## utp17 U3 small nucleolar RNA-associated protein 17, Schizosaccharomyces pombe

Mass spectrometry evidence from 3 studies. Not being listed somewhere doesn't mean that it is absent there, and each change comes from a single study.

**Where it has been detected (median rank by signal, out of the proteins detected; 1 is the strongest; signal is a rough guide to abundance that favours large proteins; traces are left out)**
- cultured cells [rank 1000 of 3000 (2 studies, 980 to 1100)]

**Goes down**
- phosphate-free medium for 4 h vs before starvation — Schizosaccharomyces pombe whole-cell lysates — 1.5x
- phosphate-free medium for 8 h vs before starvation — Schizosaccharomyces pombe whole-cell lysates — 1.8x
- phosphate-free medium for 12 h vs before starvation — Schizosaccharomyces pombe whole-cell lysates — 1.9x
- phosphate-free medium for 24 h vs before starvation — Schizosaccharomyces pombe whole-cell lysates — 1.9x